**Proteome of field-collected Trichodesmium colonies from the subtropical Atlantic, pooled across a day–night cycle (rows 1–233 of 467)**

Trichodesmium is a filamentous marine cyanobacterium that forms colonies in nutrient-poor tropical and subtropical oceans. It fixes atmospheric nitrogen during the day even though nitrogenase is inactivated by the oxygen that photosynthesis releases. Colonies of mixed morphology were hand-picked from surface water of the tropical Atlantic, rinsed in filtered seawater, and collected at times spread across the diel cycle. Peptides were matched against a Trichodesmium metagenome, so proteins from organisms living with the colonies can also be identified.

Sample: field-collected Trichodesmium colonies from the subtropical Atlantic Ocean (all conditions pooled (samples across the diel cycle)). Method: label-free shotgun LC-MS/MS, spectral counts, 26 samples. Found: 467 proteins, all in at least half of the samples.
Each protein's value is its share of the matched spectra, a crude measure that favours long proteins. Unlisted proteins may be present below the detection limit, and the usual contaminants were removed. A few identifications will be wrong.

| rank | gene | name | matched species | abundance (ppm) |
| --- | --- | --- | --- | --- |
| 1 | groEL2 | Chaperonin GroEL 2 | Trichodesmium | 37000 |
| 2 | atpD | ATP synthase subunit beta | Trichodesmium | 36000 |
| 3 | groEL1 | Chaperonin GroEL 1 | Trichodesmium | 21000 |
| 4 | atpA | ATP synthase subunit alpha | Trichodesmium | 19000 |
| 5 | Tery_2362 | Peptidase S8 and S53, subtilisin, kexin, sedolisin | Trichodesmium | 17000 |
| 6 | Tery_0983 | Phycobilisome protein | Trichodesmium | 17000 |
| 7 | Tery_0450 | Transketolase | Trichodesmium | 16000 |
| 8 | Tery_5048 | Phycocyanin, alpha subunit | Trichodesmium | 16000 |
| 9 | cbbL | Ribulose bisphosphate carboxylase large chain | Trichodesmium | 15000 |
| 10 | Tery_3834 | Glutamine synthetase | Trichodesmium | 15000 |
| 11 | ahcY | Adenosylhomocysteinase | Trichodesmium | 13000 |
| 12 | Tery_3649 | Allophycocyanin, beta subunit | Trichodesmium | 13000 |
| 13 | Tery_5038 | 1-Cys peroxiredoxin | Trichodesmium | 11000 |
| 14 | Tery_0984 | Phycobilisome protein | Trichodesmium | 11000 |
| 15 | nifK | Nitrogenase molybdenum-iron protein beta chain | Trichodesmium | 10000 |
| 16 | Tery_0948 | D-fructose 1,6-bisphosphatase class 2/sedoheptulose 1,7-bisphosphatase | Trichodesmium | 10000 |
| 17 | Tery_4030 | Glyceraldehyde-3-phosphate dehydrogenase | Trichodesmium | 9500 |
| 18 | pgi | Glucose-6-phosphate isomerase | Trichodesmium | 9400 |
| 19 | Tery_4465 | Carbohydrate-selective porin OprB | Trichodesmium | 9100 |
| 20 | Tery_4099 | Fructose-1,6-bisphosphate aldolase | Trichodesmium | 8100 |
| 21 | nifH | Nitrogenase iron protein | Trichodesmium | 7700 |
| 22 | Tery_2437 | ATPase AAA-2 | Trichodesmium | 7600 |
| 23 | nifD | Nitrogenase protein alpha chain | Trichodesmium | 7500 |
| 24 | Tery_3791 | Photosystem I reaction center subunit II | Trichodesmium | 7200 |
| 25 | Tery_0996 | Phycobilisome protein | Trichodesmium | 7000 |
| 26 | Tery_0162 | Glutathione-dependent peroxiredoxin | Trichodesmium | 7000 |
| 27 | Tery_1234 | Carbohydrate-selective porin OprB | Trichodesmium | 6900 |
| 28 | Tery_1809 | Uncharacterized protein | Trichodesmium | 6600 |
| 29 | Tery_5049 | Phycocyanin, beta subunit | Trichodesmium | 6600 |
| 30 | D5R40_20020 | Bleomycin hydrolase | Okeania hirsuta | 6300 |
| 31 | Tery_3845 | Twin-arginine translocation pathway signal | Trichodesmium | 6300 |
| 32 | Tery_1610 | Bacterial nucleoid protein Hbs | Trichodesmium | 6200 |
| 33 | sodN | Superoxide dismutase, Ni | Okeania hirsuta | 6200 |
| 34 | Tery_3650 | Phycobilisome protein | Trichodesmium | 5900 |
| 35 | pgk | Phosphoglycerate kinase | Trichodesmium | 5800 |
| 36 | tuf | Elongation factor Tu | Okeania hirsuta | 5600 |
| 37 | glnA | Glutamine synthetase | Okeania hirsuta | 5600 |
| 38 | Tery_3372 | Beta-Ig-H3/fasciclin | Trichodesmium | 5500 |
| 39 | Tery_2209 | Phycobiliprotein ApcE | Trichodesmium | 5500 |
| 40 | Tery_4127 | ATP-binding region, ATPase-like | Trichodesmium | 5400 |
| 41 | Tery_4702 | RNA-binding region RNP-1 | Trichodesmium | 5300 |
| 42 | Tery_0891 | Putative nickel-containing superoxide dismutase (NISOD) | Trichodesmium | 4900 |
| 43 | Tery_3498 | Cna B-type | Trichodesmium | 4800 |
| 44 | Tery_3534 | Phosphate-binding protein | Trichodesmium | 4700 |
| 45 | rplE | Large ribosomal subunit protein uL5 | Trichodesmium | 4600 |
| 46 | ndk | Nucleoside diphosphate kinase | Trichodesmium | 4600 |
| 47 | Tery_1312 | peptidylprolyl isomerase | Trichodesmium | 4500 |
| 48 | Tery_3517 | Peptidase S1 and S6, chymotrypsin/Hap | Trichodesmium | 4400 |
| 49 | cbbS | Ribulose bisphosphate carboxylase small subunit | Trichodesmium | 4400 |
| 50 | Tery_3654 | phosphoribulokinase | Trichodesmium | 4400 |
| 51 | Tery_2563 | Plastocyanin | Trichodesmium | 4400 |
| 52 | eno | Enolase | Trichodesmium | 4400 |
| 53 | Tery_4593 | Uncharacterized protein | Trichodesmium | 4300 |
| 54 | metK | S-adenosylmethionine synthase | Trichodesmium | 4300 |
| 55 | zwf | Glucose-6-phosphate 1-dehydrogenase | Trichodesmium | 4200 |
| 56 | rplW | Large ribosomal subunit protein uL23 | Trichodesmium | 4200 |
| 57 | psaA | Photosystem I P700 chlorophyll a apoprotein A1 | Trichodesmium | 4200 |
| 58 | Tery_1687 | Probable fructose-bisphosphate aldolase class 1 | Trichodesmium | 4100 |
| 59 | TCAL_03152 | Elongation factor 1-alpha | Tigriopus californicus | 4100 |
| 60 | Tery_0998 | Phycobilisome protein | Trichodesmium | 4000 |
| 61 | rpsE | Small ribosomal subunit protein uS5 | Trichodesmium | 4000 |
| 62 | psaB | Photosystem I P700 chlorophyll a apoprotein A2 | Trichodesmium | 4000 |
| 63 | Tery_3909 | Phycobilisome linker polypeptide | Trichodesmium | 3900 |
| 64 | groES | Co-chaperonin GroES | Okeania hirsuta | 3900 |
| 65 | dnaK2 | Chaperone protein DnaK2 | Synechocystis sp. | 3800 |
| 66 | Tery_0985 | Phycobilisome linker polypeptide | Trichodesmium | 3800 |
| 67 | rpsM | Small ribosomal subunit protein uS13 | Trichodesmium | 3700 |
| 68 | Tery_3849 | Carboxysome assembly protein CcmM | Trichodesmium | 3700 |
| 69 | fusA2 | Elongation factor G 2 | Trichodesmium | 3600 |
| 70 | rpsG | Small ribosomal subunit protein uS7 | Trichodesmium | 3600 |
| 71 | fbp | Fructose-1,6-bisphosphatase class 1 | Trichodesmium | 3600 |
| 72 | TCAL_07372 | ATP synthase subunit beta | Tigriopus californicus | 3500 |
| 73 | gnd | 6-phosphogluconate dehydrogenase, decarboxylating | Okeania hirsuta | 3500 |
| 74 | Tery_4466 | Carbohydrate-selective porin OprB | Trichodesmium | 3400 |
| 75 | Tery_0149 | Rho termination factor-like | Trichodesmium | 3400 |
| 76 | Tery_4747 | Glutathione reductase | Trichodesmium | 3400 |
| 77 | fba | Fructose-1,6-bisphosphate aldolase | Okeania hirsuta | 3300 |
| 78 | rpsK | Small ribosomal subunit protein uS11 | Trichodesmium | 3300 |
| 79 | C7M84_007396 | Histone H2A | Penaeus vannamei | 3300 |
| 80 | psaC | Photosystem I iron-sulfur center | Trichodesmium | 3200 |
| 81 | Tery_4663 | SSU ribosomal protein S1P | Trichodesmium | 3200 |
| 82 | psbC | Photosystem II CP43 reaction center protein | Trichodesmium | 3200 |
| 83 | tsf | Elongation factor Ts | Trichodesmium | 3100 |
| 84 | atpG | ATP synthase gamma chain | Trichodesmium | 3000 |
| 85 | glpX | D-fructose 1,6-bisphosphatase class 2/sedoheptulose 1,7-bisphosphatase | Okeania hirsuta | 3000 |
| 86 | groES | Co-chaperonin GroES | Trichodesmium | 3000 |
| 87 | pnp | Polyribonucleotide nucleotidyltransferase | Trichodesmium | 2900 |
| 88 | Tery_2599 | Aldehyde dehydrogenase (Acceptor) | Trichodesmium | 2900 |
| 89 | D5R40_28795 | D-3-phosphoglycerate dehydrogenase | Okeania hirsuta | 2800 |
| 90 | psbE | Cytochrome b559 subunit alpha | Trichodesmium | 2800 |
| 91 | groES | Co-chaperonin GroES | Synechococcus sp. | 2800 |
| 92 | D5R40_08420 | ATP-dependent Clp protease proteolytic subunit | Okeania hirsuta | 2700 |
| 93 | dapL | LL-diaminopimelate aminotransferase | Trichodesmium | 2600 |
| 94 | TCAL_14867 | Tropomyosin | Tigriopus californicus | 2600 |
| 95 | Tery_2365 | Peptidase S8 and S53, subtilisin, kexin, sedolisin | Trichodesmium | 2600 |
| 96 | Tery_2842 | Nitrogen regulatory protein P-II | Trichodesmium | 2600 |
| 97 | TCAL_03006 | Myosin motor domain-containing protein | Tigriopus californicus | 2600 |
| 98 | Tery_0721 | Transketolase-like | Trichodesmium | 2600 |
| 99 | rplB | Large ribosomal subunit protein uL2 | Trichodesmium | 2600 |
| 100 | D5R40_03940 | Allophycocyanin | Okeania hirsuta | 2500 |
| 101 | Tery_3694 | Alpha-1,4 glucan phosphorylase | Trichodesmium | 2500 |
| 102 | psbA3 | Photosystem II protein D1 2 | Trichodesmium | 2500 |
| 103 | Tery_0068 | Uncharacterized protein | Trichodesmium | 2400 |
| 104 | Tery_5020 | SnoaL-like domain-containing protein | Trichodesmium | 2400 |
| 105 | pgk | Phosphoglycerate kinase | Okeania hirsuta | 2400 |
| 106 | Tery_3377 | Extracellular solute-binding protein, family 1 | Trichodesmium | 2300 |
| 107 | psb27 | Photosystem II lipoprotein Psb27 | Trichodesmium | 2300 |
| 108 | blw | ATP synthase subunit alpha, mitochondrial | Drosophila melanogaster | 2200 |
| 109 | rpsP | Small ribosomal subunit protein bS16 | Trichodesmium | 2200 |
| 110 | Tery_3167 | Serine--glyoxylate transaminase | Trichodesmium | 2200 |
| 111 | D5R40_04175 | Bromoperoxidase | Okeania hirsuta | 2200 |
| 112 | TCAL_00246 | arginine kinase | Tigriopus californicus | 2200 |
| 113 | psaL | Photosystem I reaction center subunit XI | Trichodesmium | 2100 |
| 114 | apcA | Allophycocyanin alpha chain | Thermosynechococcus vestitus | 2100 |
| 115 | hemL | Glutamate-1-semialdehyde 2,1-aminomutase | Trichodesmium | 2100 |
| 116 | Tery_2188 | Biotin carboxylase | Trichodesmium | 2100 |
| 117 | clpP | ATP-dependent Clp protease proteolytic subunit | Trichodesmium | 2100 |
| 118 | psbB | Photosystem II CP47 reaction center protein | Okeania hirsuta | 2100 |
| 119 | Tery_2976 | Caffeoyl-CoA O-methyltransferase | Trichodesmium | 2100 |
| 120 | purH | Bifunctional purine biosynthesis protein PurH | Okeania hirsuta | 2000 |
| 121 | Tery_2881 | Glyceraldehyde-3-phosphate dehydrogenase | Trichodesmium | 2000 |
| 122 | rpsJ | Small ribosomal subunit protein uS10 | Trichodesmium | 2000 |
| 123 | D5R40_12910 | DNA starvation/stationary phase protection protein | Okeania hirsuta | 2000 |
| 124 | acsA | Acetyl-coenzyme A synthetase | Trichodesmium | 2000 |
| 125 | D5R40_12315 | Alpha-ketoacid dehydrogenase subunit beta | Okeania hirsuta | 2000 |
| 126 | Tery_1873 | SPFH domain, Band 7 family protein | Trichodesmium | 2000 |
| 127 | Tery_0116 | TPR repeat | Trichodesmium | 1900 |
| 128 | Tery_3658 | Ferredoxin--NADP reductase | Trichodesmium | 1900 |
| 129 | Tery_1926 | Aldehyde dehydrogenase | Trichodesmium | 1900 |
| 130 | tal | Transaldolase | Trichodesmium | 1800 |
| 131 | ilvC | Ketol-acid reductoisomerase (NADP(+)) | Trichodesmium | 1800 |
| 132 | rpe | Ribulose-phosphate 3-epimerase | Trichodesmium | 1800 |
| 133 | Tery_1998 | Extracellular solute-binding protein, family 3 | Trichodesmium | 1800 |
| 134 | groL | Chaperonin GroEL | Okeania hirsuta | 1800 |
| 135 | Tery_4104 | Phycobilisome linker polypeptide | Trichodesmium | 1800 |
| 136 | rplC | Large ribosomal subunit protein uL3 | Trichodesmium | 1800 |
| 137 | rpsB | Small ribosomal subunit protein uS2 | Trichodesmium | 1800 |
| 138 | rpsU | Small ribosomal subunit protein bS21 | Trichodesmium | 1700 |
| 139 | Tery_1084 | phosphoglucomutase (alpha-D-glucose-1,6-bisphosphate-dependent) | Trichodesmium | 1700 |
| 140 | petA | Cytochrome f | Trichodesmium | 1700 |
| 141 | ppa | Inorganic pyrophosphatase | Trichodesmium | 1700 |
| 142 | Tery_4105 | Phycobilisome linker polypeptide | Trichodesmium | 1600 |
| 143 | Tery_1235 | Cysteine synthase | Trichodesmium | 1600 |
| 144 | D5R40_31185 | Adenosylhomocysteinase | Okeania hirsuta | 1600 |
| 145 | ccmK | Carbon dioxide concentrating mechanism protein | Nostoc sp. | 1600 |
| 146 | ycf48 | Photosystem II assembly protein Ycf48 | Trichodesmium | 1600 |
| 147 | Tery_1467 | Peptidyl-prolyl cis-trans isomerase | Trichodesmium | 1600 |
| 148 | Tery_0954 | Probable transcriptional regulator ycf27 | Trichodesmium | 1600 |
| 149 | D5R40_31280 | Phosphoketolase | Okeania hirsuta | 1600 |
| 150 | Tery_1859 | Transcriptional regulator AbrB | Trichodesmium | 1500 |
| 151 | TCAL_07484 | Myosin motor domain-containing protein | Tigriopus californicus | 1500 |
| 152 | Tery_4993 | Phosphonate ABC transporter, periplasmic phosphonate-binding protein | Trichodesmium | 1500 |
| 153 | rpsD | Small ribosomal subunit protein uS4 | Okeania hirsuta | 1500 |
| 154 | folB | 7,8-dihydroneopterin aldolase | Okeania hirsuta | 1500 |
| 155 | rplF | Large ribosomal subunit protein uL6 | Trichodesmium | 1500 |
| 156 | petD | Cytochrome b6-f complex subunit 4 | Trichodesmium | 1500 |
| 157 | TCAL_01085 | F-actin cross-linking protein | Tigriopus californicus | 1500 |
| 158 | rplN | Large ribosomal subunit protein uL14 | Trichodesmium | 1500 |
| 159 | Tery_4608 | Delta-aminolevulinic acid dehydratase | Trichodesmium | 1500 |
| 160 | Tery_4349 | MoaD family protein | Trichodesmium | 1500 |
| 161 | rplO | Large ribosomal subunit protein uL15 | Trichodesmium | 1400 |
| 162 | D5R40_35380 | SDR family oxidoreductase | Okeania hirsuta | 1400 |
| 163 | Tery_2177 | Dihydroorotase, multifunctional complex type | Trichodesmium | 1400 |
| 164 | Hsc70-3 | Endoplasmic reticulum chaperone BiP | Drosophila melanogaster | 1400 |
| 165 | ccmK | Carboxysome shell protein CcmK | Okeania hirsuta | 1400 |
| 166 | groEL1 | Chaperonin GroEL 1 | Synechocystis sp. | 1400 |
| 167 | Tery_1641 | Tic22-like | Trichodesmium | 1400 |
| 168 | rplS | Large ribosomal subunit protein bL19 | Trichodesmium | 1400 |
| 169 | Tery_3842 | Redoxin | Trichodesmium | 1400 |
| 170 | Tery_2337 | Vesicle-fusing ATPase | Trichodesmium | 1400 |
| 171 | D5R40_08375 | Porin | Okeania hirsuta | 1400 |
| 172 | rplP | Large ribosomal subunit protein uL16 | Trichodesmium | 1400 |
| 173 | D5R40_32995 | Arylsulfatase | Okeania hirsuta | 1400 |
| 174 | Tery_4100 | Integrins alpha chain | Trichodesmium | 1300 |
| 175 | Tery_3835 | Allophycocyanin, beta subunit | Trichodesmium | 1300 |
| 176 | MB | Myoglobin | Equus caballus | 1300 |
| 177 | ftsZ | Cell division protein FtsZ | Trichodesmium | 1300 |
| 178 | Tery_4395 | Glucose-1-phosphate adenylyltransferase | Trichodesmium | 1300 |
| 179 | Tery_0398 | UDP-sulfoquinovose synthase | Trichodesmium | 1300 |
| 180 | atpH | ATP synthase subunit delta | Trichodesmium | 1300 |
| 181 | petB | Cytochrome b6 | Trichodesmium | 1300 |
| 182 | rplL | Large ribosomal subunit protein bL12 | Trichodesmium | 1300 |
| 183 | psbD | Photosystem II D2 protein | Trichodesmium | 1200 |
| 184 | Tery_2255 | LamG-like jellyroll fold domain-containing protein | Trichodesmium | 1200 |
| 185 | asnS | Asparagine--tRNA ligase | Trichodesmium | 1200 |
| 186 | sat | Sulfate adenylyltransferase | Trichodesmium | 1200 |
| 187 | Tery_2657 | Nitroreductase | Trichodesmium | 1200 |
| 188 | Tery_1810 | Uncharacterized protein | Trichodesmium | 1200 |
| 189 | Tery_1179 | Peptidase M16C associated | Trichodesmium | 1200 |
| 190 | Tery_4045 | Uncharacterized protein | Trichodesmium | 1200 |
| 191 | cbbL | Ribulose bisphosphate carboxylase large chain | Okeania hirsuta | 1200 |
| 192 | Tery_0630 | mRNA interferase | Trichodesmium | 1200 |
| 193 | ftsH3 | ATP-dependent zinc metalloprotease FtsH 3 | Synechocystis sp. | 1200 |
| 194 | Tery_2897 | DUF1400 domain-containing protein | Trichodesmium | 1100 |
| 195 | Tery_4659 | ornithine cyclodeaminase | Trichodesmium | 1100 |
| 196 | Tery_4957 | Uncharacterized protein | Trichodesmium | 1100 |
| 197 | tal | Transaldolase | Okeania hirsuta | 1100 |
| 198 | rpsC | Small ribosomal subunit protein uS3 | Trichodesmium | 1100 |
| 199 | TCAL_04365 | Uncharacterized protein | Tigriopus californicus | 1100 |
| 200 | Tery_1794 | Photosystem II protein PsbQ | Trichodesmium | 1100 |
| 201 | Tery_1164 | DUF3252 domain-containing protein | Trichodesmium | 1100 |
| 202 | rplA | Large ribosomal subunit protein uL1 | Trichodesmium | 1100 |
| 203 | Tery_0392 | Carboxymethylenebutenolidase | Trichodesmium | 1000 |
| 204 | infC | Translation initiation factor IF-3 | Trichodesmium | 1000 |
| 205 | Tery_0685 | OpcA protein | Trichodesmium | 1000 |
| 206 | ccmK2 | Carboxysome shell protein CcmK2 | Synechocystis sp. | 1000 |
| 207 | glyA | Serine hydroxymethyltransferase | Trichodesmium | 1000 |
| 208 | rpiA | Ribose-5-phosphate isomerase A | Trichodesmium | 1000 |
| 209 | Tery_4516 | DUF2252 domain-containing protein | Trichodesmium | 1000 |
| 210 | Tery_0301 | Peptidyl-prolyl cis-trans isomerase | Trichodesmium | 1000 |
| 211 | rplD | Large ribosomal subunit protein uL4 | Trichodesmium | 1000 |
| 212 | Tery_3633 | Lysozyme | Trichodesmium | 990 |
| 213 | recA | Protein RecA | Trichodesmium | 970 |
| 214 | Tery_3917 | Photosystem II extrinsic protein O | Trichodesmium | 960 |
| 215 | pepA | Probable cytosol aminopeptidase | Trichodesmium | 960 |
| 216 | Act87E | Actin-87E | Drosophila melanogaster | 960 |
| 217 | D5R40_02345 | Amino acid ABC transporter substrate-binding protein | Okeania hirsuta | 940 |
| 218 | D5R40_01920 | PspA/IM30 family protein | Okeania hirsuta | 940 |
| 219 | Tery_2363 | Cyanobactin biosynthesis PatC/TenC/TruC family protein | Trichodesmium | 930 |
| 220 | rplB | Large ribosomal subunit protein uL2 | Synechocystis sp. | 920 |
| 221 | psaE | Photosystem I reaction center subunit IV | Trichodesmium | 920 |
| 222 | Tery_1863 | RNA-binding region RNP-1 | Trichodesmium | 910 |
| 223 | D5R40_25050 | Fe(3+) ABC transporter substrate-binding protein | Okeania hirsuta | 910 |
| 224 | Tery_4005 | RNA-binding region RNP-1 | Trichodesmium | 890 |
| 225 | efp | Elongation factor P | Trichodesmium | 870 |
| 226 | pstS | Phosphate-binding protein | Okeania hirsuta | 860 |
| 227 | Tery_0071 | Isocitrate dehydrogenase | Trichodesmium | 860 |
| 228 | rpsI | Small ribosomal subunit protein uS9 | Trichodesmium | 860 |
| 229 | D5R40_26050 | PDZ domain-containing protein | Okeania hirsuta | 850 |
| 230 | secA | Protein translocase subunit SecA | Trichodesmium | 850 |
| 231 | Tery_2774 | Peptidase M16-like | Trichodesmium | 850 |
| 232 | Tery_4160 | Daunorubicin resistance ABC transporter ATPase subunit | Trichodesmium | 850 |
| 233 | Tery_2787 | Ferritin and Dps | Trichodesmium | 850 |

Chaperonins, ATP synthase subunits, phycobilisome and phycocyanin proteins, and the RuBisCO large chain rank near the top. Alongside them are the three nitrogenase components (NifH, NifD and NifK) and glutamine synthetase, which assimilates the fixed nitrogen.